**Chaetomium thermophilum CTHT_0025930 – Cleavage and polyadenylation specificity factor subunit 5**

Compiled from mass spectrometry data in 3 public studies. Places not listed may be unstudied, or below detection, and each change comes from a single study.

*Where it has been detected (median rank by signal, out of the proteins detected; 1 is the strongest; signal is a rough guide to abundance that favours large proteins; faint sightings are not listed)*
  cultured cells; #1500 of 5000 (1 study)
  mycelium; #1900 of 3700 (1 study)

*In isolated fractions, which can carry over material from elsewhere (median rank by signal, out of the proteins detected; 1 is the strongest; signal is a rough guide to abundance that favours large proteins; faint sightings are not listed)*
  cultured cells, high-molecular-weight SEC fractions; #550 of 3000 (1 study)